# Chlamydomonas reinhardtii CHLRE_10g436550v5 (Uncharacterized protein)

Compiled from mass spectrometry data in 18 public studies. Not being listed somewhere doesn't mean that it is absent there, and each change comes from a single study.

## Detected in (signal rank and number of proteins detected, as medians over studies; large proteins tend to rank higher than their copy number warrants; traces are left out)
cultured cells: no. 91 of 2300 (15 studies, middle half 40 to 220)

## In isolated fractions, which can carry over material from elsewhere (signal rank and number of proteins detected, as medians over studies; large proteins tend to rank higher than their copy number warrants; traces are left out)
cultured cells, nucleus: no. 31 of 460 (1 study)
culture medium: no. 37 of 450 (1 study)
cultured cells, thylakoids: no. 86 of 2200 (1 study)

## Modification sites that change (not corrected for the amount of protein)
S137 phosphorylation (CHLRE_10g436550v5): Chlamydomonas reinhardtii cells | PetD ΔN vs wild type | 3.6× lower (n=4)
S258 phosphorylation (CHLRE_10g436550v5): Chlamydomonas reinhardtii cells | PetD ΔN vs wild type | 3.2× lower (n=4)